MIC60 MICOS complex subunit MIC60 in Saccharomyces cerevisiae

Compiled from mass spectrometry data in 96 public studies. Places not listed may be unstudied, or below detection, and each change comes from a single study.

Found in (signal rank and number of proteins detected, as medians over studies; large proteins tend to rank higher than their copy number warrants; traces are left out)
- meiotic cells  #260 of 2600 (1 study)
- colonies  #380 of 2500 (1 study)
- cultured cells  #940 of 3200 (72 studies, middle half 690 to 1300)

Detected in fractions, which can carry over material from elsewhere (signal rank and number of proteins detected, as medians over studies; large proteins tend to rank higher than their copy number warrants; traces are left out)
- cultured cells, mitochondria  #94 of 2600 (7 studies, 48 to 350)
- cultured cells, ribosomes  #200 of 1900 (1 study)
- cultured cells, vacuolar membrane  #250 of 2600 (1 study)
- cultured cells, vacuoles  #210 of 1200 (3 studies, 200 to 370)
- cultured cells, 3,000 g pellet  #450 of 3900 (1 study)
- cultured cells, 1,000 g pellet  #530 of 3900 (1 study)
- cultured cells, insoluble fraction  #490 of 3000 (2 studies, 290 to 690)
- cultured cells, nucleus  #540 of 3400 (2 studies, 180 to 890)
- cultured cells, carbonate-washed membranes  #650 of 2900 (1 study)
- cultured cells, ER membranes, Rtn1 immunoisolation  #630 of 2300 (1 study)
- cultured cells, chromatin  #1000 of 4600 (1 study)
- cultured cells, 6,000 g pellet  #980 of 4000 (1 study)

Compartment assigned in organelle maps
- mitochondrion  yeast cells

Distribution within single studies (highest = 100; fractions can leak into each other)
- fractions of cultured cells: carbonate-washed membranes 100, ER membranes, Rtn1 immunoisolation 99, crude membranes 48, whole 36
- fractions of cultured cells: 3,000 g pellet 100, 1,000 g pellet 59, 6,000 g pellet 27, 12,000 g pellet 1

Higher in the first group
- ethanol vs glucose as carbon source, wild type — Saccharomyces cerevisiae cells — 4.7x (n=4)
- oleate vs glucose as carbon source — whole cells of Saccharomyces cerevisiae strain BY4741 — 1.6x (n=4)

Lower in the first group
- nitrogen limitation (C/N 50) vs carbon limitation — Saccharomyces cerevisiae chemostat cultures at dilution rate 0.2 per hour — 1.4x (n=2)
- ups1Δ vs wild type — Saccharomyces cerevisiae cells grown in synthetic complete glucose medium — 2x (n=4)
- Zeocin vs untreated, in wild-type cells — chromatin fraction of alpha-factor G1-arrested Saccharomyces cerevisiae cells — 1.5x (n=3)
- 42 °C for 60 min vs 25 °C, wild type — Saccharomyces cerevisiae cells — 3.3x (n=3)
- 2 h recovery vs YPE growth, wild type — Saccharomyces cerevisiae cells — 1.9x (n=3)
- 10 h vs 0 h in sporulation medium — diploid SK1 budding yeast cells — 1.5x (n=3)
- desiccated and rehydrated soluble fraction vs total lysate — clarified lysate of Saccharomyces cerevisiae BY4742 cells from log-phase culture — 2.5x (n=3)

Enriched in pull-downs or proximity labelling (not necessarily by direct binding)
- Phb1-ALFA pull-down vs untagged wild type, both treated with DSG — anti-ALFA pull-downs from isolated mitochondria of Saccharomyces cerevisiae W303 strains — 2.2x (n=5)
- Mic60-PA pull-down vs untagged wild-type control — Protein A affinity purifications from Saccharomyces cerevisiae mitochondria — 64x (n=4)
- Psd1-His vs untagged wild type — Psd1-His containing complexes from mitochondria of Saccharomyces cerevisiae — 5.1x (n=4)
- Aim11-HA pull-down vs empty vector — anti-HA immunoprecipitates from isolated mitochondria of Saccharomyces cerevisiae — 18x (n=2)

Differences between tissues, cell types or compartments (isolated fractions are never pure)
- pellet vs supernatant fraction, unstressed — high-speed sedimentation fractions of cross-linked lysate of Saccharomyces cerevisiae cells expressing Myc-tagged Tpk3 — 3.9x higher (n=3)
- Elo3-isolated ER membranes vs whole cell lysate — Saccharomyces cerevisiae cells expressing Elo3 bait grown in SCD complete medium — 3.7x higher (n=3)
- Rtn1-isolated ER membranes vs whole cell lysate — Saccharomyces cerevisiae cells expressing Rtn1 bait grown in SCD complete medium — 3.9x higher (n=3)